Title: NEDD4L HECT-type E3 ubiquitin transferase, Macaca fascicularis

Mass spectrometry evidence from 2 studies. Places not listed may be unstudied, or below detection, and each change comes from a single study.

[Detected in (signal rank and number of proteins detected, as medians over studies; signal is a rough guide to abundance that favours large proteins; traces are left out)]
- cerebral cortex  #1500 of 5300 (1 study)
- spinal cord  #3100 of 5200 (1 study)

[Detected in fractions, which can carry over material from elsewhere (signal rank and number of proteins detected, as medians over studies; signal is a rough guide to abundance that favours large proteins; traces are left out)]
- cerebral cortex, synaptosomes  #1600 of 7900 (1 study)